## Bud13 – BUD13 homolog, Rattus norvegicus

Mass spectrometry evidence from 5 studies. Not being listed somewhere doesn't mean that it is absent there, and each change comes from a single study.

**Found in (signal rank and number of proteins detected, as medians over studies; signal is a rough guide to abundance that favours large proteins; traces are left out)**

  R28 cells — #2300 of 4200 (1 study)
  heart primordium — #3300 of 7200 (1 study)
  primitive heart tube — #3900 of 7100 (1 study)

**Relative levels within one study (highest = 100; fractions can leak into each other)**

  fractions of INS-1E cells: nucleus 100, whole 14, membranes 14

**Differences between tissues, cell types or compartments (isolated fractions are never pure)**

  nucleus vs total lysate, in Rattus norvegicus INS-1E cells: 6.7× higher (n=3)

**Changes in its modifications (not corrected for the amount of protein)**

  S122 phosphorylation (Q4QQU1): myocardial hypertrophy and fibrosis model vs control, in rat cardiac cells in an in vitro model of myocardial hypertrophy and fibrosis: 2.1× higher (n=3)
  S340 and/or S343 phosphorylation (Q4QQU1): hyperosmotic stress vs untreated, in differentiated rat L6 myotubes: 2× lower (n=3)